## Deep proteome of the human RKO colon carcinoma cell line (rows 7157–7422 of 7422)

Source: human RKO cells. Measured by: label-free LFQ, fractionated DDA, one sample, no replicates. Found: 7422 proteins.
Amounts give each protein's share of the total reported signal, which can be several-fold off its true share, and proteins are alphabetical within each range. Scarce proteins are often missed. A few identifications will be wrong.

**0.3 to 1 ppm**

| symbol | protein name |
| --- | --- |
| A0A1B0GUL7 |  |
| ABCA2 | ATP-binding cassette sub-family A member 2 |
| ABHD13 | Protein ABHD13 |
| ACAP3 | Arf-GAP with coiled-coil, ANK repeat and PH domain-containing protein 3 |
| ACOT8 | Acyl-coenzyme A thioesterase 8 |
| ACTN3 | Alpha-actinin-3 |
| ADIPOR2 | Adiponectin receptor protein 2 |
| AGO3 | Protein argonaute-3 |
| ALKBH1 | Nucleic acid dioxygenase ALKBH1 |
| ANKRD13C | Ankyrin repeat domain-containing protein 13C |
| ARHGAP32 | Rho GTPase-activating protein 32 |
| ARHGEF3 | Rho guanine nucleotide exchange factor 3 |
| ARL5B | ADP-ribosylation factor-like protein 5B |
| ARV1 | Protein ARV1 |
| ASAP3 | Arf-GAP with SH3 domain, ANK repeat and PH domain-containing protein 3 |
| ASB1 | Ankyrin repeat and SOCS box protein 1 |
| ASH1L | Histone-lysine N-methyltransferase ASH1L |
| ATP7A | Copper-transporting ATPase 1 |
| ATP9A | Probable phospholipid-transporting ATPase IIA |
| ATP9B | Probable phospholipid-transporting ATPase IIB |
| ATXN7L2 | Ataxin-7-like protein 2 |
| AZI2 | 5-azacytidine-induced protein 2 |
| B3GALNT2 | UDP-GalNAc:beta-1,3-N-acetylgalactosaminyltransferase 2 |
| B3KN94 | cDNA FLJ13982 fis, clone Y79AA1001711, highly similar to 60 kDa SS-A/Ro ribonucleoprotein |
| B4DYS2 | cDNA FLJ53246, moderately similar to Zinc finger protein 451 |
| B4GALNT3 | Beta-1,4-N-acetylgalactosaminyltransferase 3 |
| B8XCX8 | EPC1/ASXL2b fusion protein |
| BICRA | BRD4-interacting chromatin-remodeling complex-associated protein |
| BLOC1S5 | Biogenesis of lysosome-related organelles complex 1 subunit 5 |
| BLTP1 | Bridge-like lipid transfer protein family member 1 |
| BMPR1A | Bone morphogenetic protein receptor type-1A |
| BNIP3L | BCL2/adenovirus E1B 19 kDa protein-interacting protein 3-like |
| BSCL2 | Seipin |
| CAB39L | Calcium-binding protein 39-like |
| CABLES2 | CDK5 and ABL1 enzyme substrate 2 |
| CACNB2 | Calcium voltage-gated channel auxiliary subunit beta 2 |
| CARD6 | Caspase recruitment domain-containing protein 6 |
| CASP10 | Caspase-10 |
| CBARP | Voltage-dependent calcium channel beta subunit-associated regulatory protein |
| CCND2 | G1/S-specific cyclin-D2 |
| CCND3 | G1/S-specific cyclin-D3 |
| CCPG1 | Cell cycle progression protein 1 |
| CEND1 | Cell cycle exit and neuronal differentiation protein 1 |
| CEP120 | Centrosomal protein of 120 kDa |
| CEP128 | Centrosomal protein of 128 kDa |
| CERS5 | Ceramide synthase 5 |
| CHCHD5 | Coiled-coil-helix-coiled-coil-helix domain-containing protein 5 |
| CHD6 | Chromodomain-helicase-DNA-binding protein 6 |
| CLK4 | Dual specificity protein kinase CLK4 |
| COL1A1 | Collagen alpha-1(I) chain |
| COMTD1 | Catechol O-methyltransferase domain-containing protein 1 |
| CORO2A | Coronin-2A |
| CRAMP1 | Protein cramped-like |
| CSGALNACT2 | Chondroitin sulfate N-acetylgalactosaminyltransferase 2 |
| CYP4X1 | Cytochrome P450 4X1 |
| DENND4B | DENN domain-containing protein 4B |
| DET1 | DET1 homolog |
| DGCR2 | Integral membrane protein DGCR2/IDD |
| DHRS13 | Dehydrogenase/reductase SDR family member 13 |
| DIP2A | Disco-interacting protein 2 homolog A |
| DNAJC18 | DnaJ homolog subfamily C member 18 |
| DOCK11 | Dedicator of cytokinesis protein 11 |
| DOCK9 | Dedicator of cytokinesis 9 |
| DTNA | Dystrobrevin alpha |
| EEF1AKMT2 | EEF1A lysine methyltransferase 2 |
| EEIG2 | EEIG family member 2 |
| EIF2AK3 | Eukaryotic translation initiation factor 2-alpha kinase 3 |
| ELAC1 | Zinc phosphodiesterase ELAC protein 1 |
| ELK3 | ETS domain-containing protein Elk-3 |
| ENTPD7 | Ectonucleoside triphosphate diphosphohydrolase 7 |
| EPC1 | Enhancer of polycomb homolog 1 |
| ERCC8 | DNA excision repair protein ERCC-8 |
| ESCO1 | N-acetyltransferase ESCO1 |
| ETV6 | Transcription factor ETV6 |
| FAM131B | Protein FAM131B |
| FAM210B | Protein FAM210B, mitochondrial |
| FAM234B | Protein FAM234B |
| FAN1 | Fanconi-associated nuclease 1 |
| FANCF | Fanconi anemia group F protein |
| FBLN1 | Fibulin-1 |
| FBXO31 | F-box only protein 31 |
| FEZ2 | Fasciculation and elongation protein zeta-2 |
| FGFR1 | Fibroblast growth factor receptor 1 |
| FOS | Protein c-Fos |
| FOXP2 | Forkhead box protein P2 |
| FURIN | Furin |
| FUT4 | Alpha-(1,3)-fucosyltransferase 4 |
| FYN | Tyrosine-protein kinase Fyn |
| GAB2 | GRB2-associated-binding protein 2 |
| GALNT10 | Polypeptide N-acetylgalactosaminyltransferase 10 |
| GALNT4 | Polypeptide N-acetylgalactosaminyltransferase 4 |
| GARRE1 | Granule associated Rac and RHOG effector protein 1 |
| GLB1L2 | Beta-galactosidase-1-like protein 2 |
| GLS2 | Glutaminase liver isoform, mitochondrial |
| GPATCH3 | G patch domain-containing protein 3 |
| GPR108 | Protein GPR108 |
| HACD1 | Very-long-chain (3R)-3-hydroxyacyl-CoA dehydratase 1 |
| HDAC10 | Polyamine deacetylase HDAC10 |
| HDAC6 | Protein deacetylase HDAC6 |
| HLA-F | HLA class I histocompatibility antigen, alpha chain F |
| HSD17B8 | (3R)-3-hydroxyacyl-CoA dehydrogenase |
| HSPBAP1 | HSPB1-associated protein 1 |
| HYI | Putative hydroxypyruvate isomerase |
| IFFO2 | Intermediate filament family orphan 2 |
| IFT70B/IFT70A | Intraflagellar transport protein 70B |
| IGSF3 | Immunoglobulin superfamily member 3 |
| IL13RA1 | Interleukin-13 receptor subunit alpha-1 |
| INPP5B | Type II inositol 1,4,5-trisphosphate 5-phosphatase |
| IRAG2 | Inositol 1,4,5-triphosphate receptor associated 2 |
| JAK2 | Tyrosine-protein kinase JAK2 |
| KATNAL1 | Katanin p60 ATPase-containing subunit A-like 1 |
| KDM4C | Lysine-specific demethylase 4C |
| KIF1A | Kinesin-like protein KIF1A |
| L3MBTL3 | Lethal(3)malignant brain tumor-like protein 3 |
| LAMB2 | Laminin subunit beta-2 |
| LDOC1 | Protein LDOC1 |
| LIN37 | Protein lin-37 homolog |
| LIN54 | Protein lin-54 homolog |
| LMBRD2 | G-protein coupled receptor-associated protein LMBRD2 |
| LRRC8D | Volume-regulated anion channel subunit LRRC8D |
| LRRK2 | Leucine-rich repeat serine/threonine-protein kinase 2 |
| LTO1 | Protein LTO1 homolog |
| LZTS3 | Leucine zipper putative tumor suppressor 3 |
| MANBA | Beta-mannosidase |
| MAP3K1 | Mitogen-activated protein kinase kinase kinase 1 |
| MARVELD1 | MARVEL domain-containing protein 1 |
| MCM9 | DNA helicase MCM9 |
| MEN1 | Menin |
| METTL21A | Protein N-lysine methyltransferase METTL21A |
| MFGE8 | Lactadherin |
| MLH3 | DNA mismatch repair protein Mlh3 |
| MLLT3 | Protein AF-9 |
| MRNIP | MRN complex-interacting protein |
| MST1R | Macrophage-stimulating protein receptor |
| MTFMT | Methionyl-tRNA formyltransferase, mitochondrial |
| MYPN | Myopalladin |
| MYSM1 | Deubiquitinase MYSM1 |
| NAGLU | Alpha-N-acetylglucosaminidase |
| NCOA1 | Nuclear receptor coactivator 1 |
| NDEL1 |  |
| NFIL3 | Nuclear factor interleukin-3-regulated protein |
| NRP2 | Neuropilin-2 |
| NTSR1 | Neurotensin receptor type 1 |
| NUDT18 | 8-oxo-dGDP phosphatase NUDT18 |
| OPHN1 | Oligophrenin-1 |
| OSBPL10 | Oxysterol-binding protein-related protein 10 |
| OSCP1 | Protein OSCP1 |
| PALB2 | Partner and localizer of BRCA2 |
| PHLPP2 | PH domain leucine-rich repeat-containing protein phosphatase 2 |
| PIK3C2B | Phosphatidylinositol 4-phosphate 3-kinase C2 domain-containing subunit beta |
| PLCD1 | 1-phosphatidylinositol 4,5-bisphosphate phosphodiesterase delta-1 |
| PLEKHA6 | Pleckstrin homology domain-containing family A member 6 |
| PLEKHO1 | Pleckstrin homology domain-containing family O member 1 |
| PLPP3 | Phospholipid phosphatase 3 |
| PLXNA3 | Plexin-A3 |
| POC1B | POC1 centriolar protein homolog B |
| POT1 | Protection of telomeres protein 1 |
| PPFIBP2 | Liprin-beta-2 |
| PRKAG2 | 5'-AMP-activated protein kinase subunit gamma-2 |
| PTPDC1 | Protein tyrosine phosphatase domain-containing protein 1 |
| PYGO2 | Pygopus homolog 2 |
| RAB30 | Ras-related protein Rab-30 |
| RAB9B | Ras-related protein Rab-9B |
| RABGAP1L | Rab GTPase-activating protein 1-like |
| RAD51D | DNA repair protein RAD51 homolog 4 |
| RAD52 | DNA repair protein RAD52 homolog |
| RAD9A | Cell cycle checkpoint control protein RAD9A |
| RAP2A | Ras-related protein Rap-2a |
| RASSF3 | Ras association domain-containing protein 3 |
| RBBP8 | DNA endonuclease RBBP8 |
| RBKS | Ribokinase |
| RCCD1 | RCC1 domain-containing protein 1 |
| RFFL | E3 ubiquitin-protein ligase rififylin |
| RFX7 | DNA-binding protein RFX7 |
| RGP1 | RAB6A-GEF complex partner protein 2 |
| RIC1 | Guanine nucleotide exchange factor subunit RIC1 |
| RILP | Rab-interacting lysosomal protein |
| RNF4 | E3 ubiquitin-protein ligase RNF4 |
| RUNDC1 | RUN domain-containing protein 1 |
| RWDD2A | RWD domain-containing protein 2A |
| SAP30L | Histone deacetylase complex subunit SAP30L |
| SBNO2 | Protein strawberry notch homolog 2 |
| SEMA4B | Semaphorin-4B |
| SERAC1 | Protein SERAC1 |
| SETD6 | N-lysine methyltransferase SETD6 |
| SH2B2 | SH2B adapter protein 2 |
| SH3RF1 | E3 ubiquitin-protein ligase SH3RF1 |
| SIAH2 | E3 ubiquitin-protein ligase SIAH2 |
| SIK2 | Serine/threonine-protein kinase SIK2 |
| SIX5 | Homeobox protein SIX5 |
| SKIL | Ski-like protein |
| SLC25A16 | Solute carrier family 25 member 16 |
| SLC35D2 | Nucleotide sugar transporter SLC35D2 |
| SLC41A3 | Solute carrier family 41 member 3 |
| SLC43A2 | Large neutral amino acids transporter small subunit 4 |
| SOCS2 | Suppressor of cytokine signaling 2 |
| SOS2 | Son of sevenless homolog 2 |
| SOX12 | Transcription factor SOX-12 |
| SPHK2 | Sphingosine kinase 2 |
| SPICE1 | Spindle and centriole-associated protein 1 |
| SREBF2 | Sterol regulatory element-binding protein 2 |
| ST3GAL2 | CMP-N-acetylneuraminate-beta-galactosamide-alpha-2,3-sialyltransferase 2 |
| STX2 | Syntaxin-2 |
| SUCO | SUN domain-containing ossification factor |
| SYTL4 | Synaptotagmin-like protein 4 |
| TAF1B | TATA box-binding protein-associated factor RNA polymerase I subunit B |
| TCAIM | T-cell activation inhibitor, mitochondrial |
| TESK1 | Dual specificity testis-specific protein kinase 1 |
| TFPI | Tissue factor pathway inhibitor |
| TIGD1 | Tigger transposable element-derived protein 1 |
| TMC6 | Transmembrane channel-like protein 6 |
| TMEM67 | Meckelin |
| TMPPE | Transmembrane protein with metallophosphoesterase domain |
| TMTC3 | Protein O-mannosyl-transferase TMTC3 |
| TRIM7 | E3 ubiquitin-protein ligase TRIM7 |
| TRIOBP | TRIO and F-actin-binding protein |
| TRMT10A | tRNA methyltransferase 10 homolog A |
| TRMT12 | tRNA wybutosine-synthesizing protein 2 homolog |
| TRMT44 | Probable tRNA (uracil-O(2)-)-methyltransferase |
| TTC8 | Tetratricopeptide repeat protein 8 |
| UBE2W | Ubiquitin-conjugating enzyme E2 W |
| UBE3B | Ubiquitin-protein ligase E3B |
| UBE3D | E3 ubiquitin-protein ligase E3D |
| UHRF2 | E3 ubiquitin-protein ligase UHRF2 |
| USP53 | Ubiquitin carboxyl-terminal hydrolase 53 |
| USP54 | Ubiquitin carboxyl-terminal hydrolase 54 |
| UTP14C | U3 small nucleolar RNA-associated protein 14 homolog C |
| UVSSA | UV-stimulated scaffold protein A |
| VDR | Vitamin D3 receptor |
| WDR19 | WD repeat-containing protein 19 |
| WHAMM | WASP homolog-associated protein with actin, membranes and microtubules |
| XYLT2 | Xylosyltransferase 2 |
| ZBED2 | Zinc finger BED domain-containing protein 2 |
| ZBTB48 | Zinc finger and BTB domain-containing protein 48 |
| ZFPM1 | Zinc finger protein ZFPM1 |
| ZMAT5 | Zinc finger matrin-type protein 5 |
| ZNF12 | Zinc finger protein 12 |
| ZNF174 | Zinc finger protein 174 |
| ZNF302 | Zinc finger protein 302 |
| ZNF319 | Zinc finger protein 319 |
| ZNF407 | Zinc finger protein 407 |
| ZNF513 | Zinc finger protein 513 |
| ZNF561 | Zinc finger protein 561 |
| ZNF562 | Zinc finger protein 562 |
| ZNF584 | Zinc finger protein 584 |
| ZNF587 | Zinc finger protein 587 |
| ZNF623 | Zinc finger protein 623 |
| ZNF639 | Zinc finger protein 639 |
| ZNF670 | Zinc finger protein 670 |
| ZNF740 | Zinc finger protein 740 |

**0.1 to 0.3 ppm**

| gene | description |
| --- | --- |
| ATAD2B | ATPase family AAA domain-containing protein 2B |
| ATXN7 | Ataxin-7 |
| B4DV95 | Dual specificity mitogen-activated protein kinase kinase 7 |
| CENPA | Histone H3-like centromeric protein A |
| CTC1 | CST complex subunit CTC1 |
| MARF1 | Meiosis regulator and mRNA stability factor 1 |
| MYO9A | Unconventional myosin-IXa |
| PAQR7 | Membrane progestin receptor alpha |
| PDZRN3 | E3 ubiquitin-protein ligase PDZRN3 |
| PPM1J | Protein phosphatase 1J |
| SH3YL1 | SH3 domain-containing YSC84-like protein 1 |
| SRRD | SRR1-like protein |
| TECPR2 | Tectonin beta-propeller repeat-containing protein 2 |
| TFR2 | Transferrin receptor protein 2 |
| TPST2 | Protein-tyrosine sulfotransferase 2 |
| ZNF688 | Zinc finger protein 688 |